Protein GPR107 (GPR107) in Homo sapiens (entries 1 to 169 of 339)

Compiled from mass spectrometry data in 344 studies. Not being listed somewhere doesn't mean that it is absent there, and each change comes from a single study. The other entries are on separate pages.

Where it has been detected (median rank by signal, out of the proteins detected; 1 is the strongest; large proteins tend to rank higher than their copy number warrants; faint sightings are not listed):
- SEM cells [#1600 of 8100 (1 study)]
- induced hepatocytes [#1500 of 5900 (1 study)]
- head and neck squamous cell carcinoma tumor [#2000 of 9200 (1 study)]
- HCC1937 cells [#1500 of 4100 (1 study)]
- NCI-H660 cells [#2300 of 9500 (1 study)]
- prostate cancer organoids [#2100 of 7100 (1 study)]
- MDA-MB-415 cells [#1700 of 4000 (1 study)]
- granulosa cells [#1800 of 4600 (2 studies, 1500 to 2200)]
- OV231 cells [#2400 of 7200 (1 study)]
- LX-2 cells [#2500 of 7300 (2 studies, 1300 to 3600)]
- IMR-90 cells [#2500 of 7500 (1 study)]
- N/TERT-1 keratinocytes [#2400 of 6900 (1 study)]
- HFF-1 cells [#2500 of 7200 (2 studies, 2300 to 2700)]
- MFM223 and MDA-MB-231 cells [#2500 of 6900 (1 study)]
- bile duct [#2100 of 4600 (1 study)]
- Ewing sarcoma cells [#2600 of 7300 (1 study)]
- A549 cells (Homo sapiens with Human adenovirus C serotype 5) [#2300 of 5600 (1 study)]
- HFFF2 cells [#2500 of 6700 (1 study)]
- OVCAR-3 cells [#2900 of 8700 (2 studies, 1300 to 4500)]
- LPS141 cells [#2800 of 8200 (1 study)]
- HFFF-TERT fibroblasts (Homo sapiens with human cytomegalovirus) [#2700 of 7300 (1 study)]
- differentiated neural progenitor cells [#2400 of 5900 (1 study)]
- T-REx-293 cells [#3000 of 8900 (1 study)]
- KM12L4a cells [#2400 of 5600 (1 study)]
- NT2-D1 cells [#2300 of 4800 (1 study)]
- iPSC-derived astrocytes (Homo sapiens with JC polyomavirus) [#2900 of 7600 (1 study)]
- hepatic stellate cells [#2700 of 6400 (1 study)]
- coronary artery smooth muscle cells [#2100 of 4000 (1 study)]
- LNCaP AI cells [#2800 of 6700 (1 study)]
- Flp-In T-REx 293 cells [#3100 of 8300 (1 study)]
- astrocytes [#2500 of 5600 (1 study)]
- liver [#2400 of 4800 (3 studies, 2300 to 2500)]
- breast tumor [#2400 of 4800 (2 studies, 830 to 4000)]
- PEO1 cells [#2800 of 6300 (1 study)]
- Flp-In 293 cells [#3100 of 7700 (1 study)]
- Calu-3 cells (Homo sapiens with Severe acute respiratory syndrome coronavirus 2) [#3000 of 7400 (4 studies, 2600 to 4600)]
- 3D bone model [#2000 of 3300 (1 study)]
- VCaP cells [#2800 of 6300 (2 studies, 2000 to 3600)]
- diffuse intrinsic pontine glioma cells [#2200 of 3800 (1 study)]
- placenta barrier model [#3000 of 7000 (1 study)]
- MRC-5 cells [#2800 of 5900 (1 study)]
- ovarian clear cell carcinoma cells [#2800 of 6100 (1 study)]
- pancreatic duct-like organoids [#2300 of 4200 (1 study)]
- monocyte-derived macrophages [#2700 of 5700 (3 studies, 500 to 3900)]
- blood outgrowth endothelial cells [#3300 of 8300 (1 study)]
- Huh7 cells [#3100 of 7400 (9 studies, middle half 3000 to 4600)]
- HFF-1 cells (Homo sapiens with Human betaherpesvirus 5) [#2600 of 5100 (1 study)]
- iPSC-derived neurons [#3200 of 7500 (2 studies, 2400 to 3900)]
- HEK293 Flp-In cells [#3400 of 8400 (1 study)]
- MRC-5 cells (Homo sapiens with Simian adenovirus Y25 with Severe acute respiratory syndrome coronavirus 2) [#2800 of 5900 (1 study)]
- LM2 cells [#3200 of 7400 (1 study)]
- HFFF2 cells (Homo sapiens with Human betaherpesvirus 5) [#3000 of 6800 (1 study)]
- bone marrow plasma cells [#2000 of 2800 (1 study)]
- BLM cells [#3200 of 7700 (1 study)]
- cholangiocytes [#3200 of 7500 (1 study)]
- astrocytes (Homo sapiens with Human immunodeficiency virus 1 with Severe acute respiratory syndrome coronavirus 2) [#2800 of 5600 (1 study)]
- EBC-1 cells [#3200 of 7100 (1 study)]
- HUVEC [#3500 of 8500 (3 studies, 2800 to 3700)]
- Huh7 cells (Homo sapiens with MERS coronavirus) [#3100 of 6900 (1 study)]
- liver sinusoidal endothelial cells [#3200 of 6800 (1 study)]
- limbal epithelial stem cells [#2500 of 4100 (1 study)]
- liver endothelial cells [#3600 of 8400 (1 study)]
- dermal fibroblasts [#3300 of 7200 (2 studies, 2300 to 4300)]
- mammary xenograft tumor (Homo sapiens with Mus musculus) [#3500 of 8300 (1 study)]
- ovarian tumor [#3700 of 8900 (1 study)]
- MelJuSo cells [#3200 of 6700 (1 study)]
- SK-MEL-147 cells [#3500 of 8000 (1 study)]
- MOLT-4 cells [#3000 of 6100 (1 study)]
- HMy2.C1R cells [#3500 of 7700 (1 study)]
- astrocytes (Homo sapiens with Severe acute respiratory syndrome coronavirus 2) [#3000 of 5600 (1 study)]
- HGEK-16 gingival keratinocytes (Homo sapiens with Aggregatibacter aphrophilus) [#2300 of 3300 (1 study)]
- stem cell-derived cerebral organoids [#3000 of 5600 (1 study)]
- HGEK-16 gingival keratinocytes (Homo sapiens with Aggregatibacter actinomycetemcomitans) [#2300 of 3300 (1 study)]
- BT-20 cells [#3100 of 6000 (2 studies, 1900 to 4400)]
- articular chondrocytes [#3400 of 7200 (1 study)]
- iPSC-derived cardiac cells [#3300 of 6800 (1 study)]
- RD cells [#3500 of 7700 (2 studies, 3100 to 4000)]
- skin [#2300 of 3400 (1 study)]
- A-498 cells [#3500 of 7400 (1 study)]
- 1BR3-hTERT cells [#3500 of 7400 (1 study)]
- pleura [#3000 of 5500 (1 study)]
- cultured adipocytes [#3100 of 6000 (1 study)]
- Calu-3 cells [#3500 of 7400 (2 studies, 2800 to 4300)]
- AsPC-1 cells [#3400 of 6700 (1 study)]
- NCI-H1975 cells [#3700 of 7900 (1 study)]
- C-28/I2 cells [#2600 of 3800 (1 study)]
- mesangial cells [#3500 of 6800 (1 study)]
- cancer-associated fibroblasts [#3300 of 6400 (1 study)]
- LGG275 astrocytoma cells [#3100 of 5300 (1 study)]
- colon goblet cells [#3500 of 6800 (1 study)]
- MCF7 and T47D cells [#3600 of 7400 (1 study)]
- iPSC-derived neural cells [#3800 of 8300 (1 study)]
- colorectal tumor [#3800 of 8000 (2 studies, 3400 to 4200)]
- luminal progenitor cells [#3200 of 5800 (1 study)]
- T47D cells [#3200 of 5700 (4 studies, 1600 to 4300)]
- prostate cancer cells [#3900 of 8400 (2 studies, 3500 to 4300)]
- HT-29 cells [#4100 of 9400 (2 studies, 3600 to 4600)]
- HaCaT cells [#3900 of 8400 (3 studies, 3800 to 4800)]
- iPSC-derived dopaminergic neurons [#4000 of 8800 (1 study)]
- U2OS cells [#3600 of 7000 (6 studies, 3100 to 5000)]
- SW480 cells [#3600 of 7200 (4 studies, 3000 to 5100)]
- keratinocytes [#2900 of 4500 (2 studies, 2600 to 3200)]
- pancreas [#3400 of 6200 (1 study)]
- HepG2 cells [#3800 of 7700 (11 studies, middle half 3300 to 4400)]
- endothelial colony forming cells [#4000 of 8300 (1 study)]
- H441 cells [#3800 of 7700 (2 studies, 3100 to 4600)]
- PC-3 cells [#3800 of 7600 (3 studies, 3600 to 4500)]
- PSN1 cells [#4100 of 8900 (1 study)]
- OKF6/TERT1 cells [#2800 of 4100 (1 study)]
- induced neurons [#3800 of 7600 (3 studies, 3100 to 5300)]
- HEK293 cells [#4000 of 8200 (11 studies, middle half 3200 to 4800)]
- brain endothelial cells [#4000 of 8500 (1 study)]
- cardiac endothelial cells [#4000 of 8400 (1 study)]
- NCI-H2030 cells [#3900 of 7900 (1 study)]
- metastatic pancreatic ductal adenocarcinoma tumor [#3700 of 7000 (1 study)]
- NB1 cells [#4000 of 8300 (2 studies, 3900 to 4200)]
- iPSC-derived cardiomyocytes [#3500 of 6400 (4 studies, 2800 to 4700)]
- RH36 cells [#2900 of 4300 (1 study)]
- cerebral organoids [#3900 of 7700 (2 studies, 3600 to 4100)]
- aortic endothelial cells [#4100 of 8600 (1 study)]
- DU145 cells [#3500 of 6200 (2 studies, 3000 to 3900)]
- GSC456 glioblastoma stem cells [#3700 of 7000 (1 study)]
- BE(2)-C cells [#3900 of 7400 (1 study)]
- SK-MEL-2 cells [#4000 of 8000 (1 study)]
- K029A cells [#3600 of 6600 (1 study)]
- colon organoids [#3900 of 7500 (1 study)]
- organotypic epidermis [#3700 of 6700 (1 study)]
- kidney endothelial cells [#4100 of 8500 (1 study)]
- transplanted colon organoids [#3700 of 6700 (1 study)]
- cultured cancer cells [#4100 of 8300 (1 study)]
- GAMG cells [#3900 of 7400 (1 study)]
- craniopharyngioma [#3300 of 5300 (1 study)]
- Merkel cell carcinoma xenograft tumor (Homo sapiens with Mus musculus) [#4700 of 11000 (1 study)]
- lung endothelial cells [#4200 of 8500 (1 study)]
- THP-1 cells [#3600 of 6200 (4 studies, 3200 to 4000)]
- Huh7 cells (Homo sapiens with SARS coronavirus) [#3700 of 6500 (1 study)]
- U-87 MG cells [#4100 of 7900 (2 studies, 3600 to 4500)]
- DLD-1 cells [#4400 of 9300 (2 studies, 3400 to 5400)]
- colorectal cancer organoids [#3600 of 6200 (1 study)]
- HCT116 cells [#3900 of 7200 (9 studies, middle half 3700 to 4100)]
- RKO cells [#3900 of 7300 (3 studies, 2800 to 4700)]
- SH-SY5Y cells [#4300 of 8400 (7 studies, 2600 to 6300)]
- SW1990 cells [#3900 of 7000 (1 study)]
- pancreatic cancer cells [#3600 of 5900 (2 studies, 2600 to 4500)]
- bladder cancer cell lines [#3200 of 4900 (1 study)]
- glioma stem cells [#4300 of 8500 (2 studies, 3700 to 4900)]
- trophectoderm-like cells [#4300 of 8600 (1 study)]
- H1299 cells [#4100 of 7500 (2 studies, 2700 to 5400)]
- BT-474 cells [#3500 of 5600 (3 studies, 3000 to 4200)]
- A549 cells [#4100 of 7700 (10 studies, middle half 3300 to 4400)]
- OVCAR-8 cells [#3700 of 6000 (1 study)]
- MCF7 cells [#4000 of 7000 (12 studies, middle half 3300 to 4400)]
- A375 cells [#4200 of 8000 (5 studies, 3400 to 4600)]
- LNCaP cells [#4200 of 7700 (2 studies, 4100 to 4300)]
- mesenchymal stem cells [#3800 of 6300 (1 study)]
- 22Rv1 cells [#4100 of 7300 (1 study)]
- HaCaT cells (Homo sapiens with Human alphaherpesvirus 1) [#3900 of 6600 (1 study)]
- SK-MEL-28 cells [#5000 of 11000 (1 study)]
- PANC-1 cells [#4300 of 7800 (3 studies, 3900 to 4800)]
- GP2d cells [#3900 of 6700 (1 study)]
- Ishikawa cells [#4000 of 6800 (1 study)]
- U251 cells [#3500 of 5200 (1 study)]
- A549 cells (Homo sapiens with Influenza A virus) [#4500 of 8800 (2 studies, 4500 to 4600)]
- Panc 10.05 cells [#3600 of 5500 (1 study)]
- K562 cells [#4200 of 7500 (7 studies, 3000 to 5600)]
- HAP1 cells [#4200 of 7600 (5 studies, 3000 to 5200)]
- OV81.2 cells [#4100 of 7200 (1 study)]
- cancer cell lines [#4000 of 6600 (1 study)]
- iPSC-derived astrocytes [#4100 of 6900 (2 studies, 3600 to 4600)]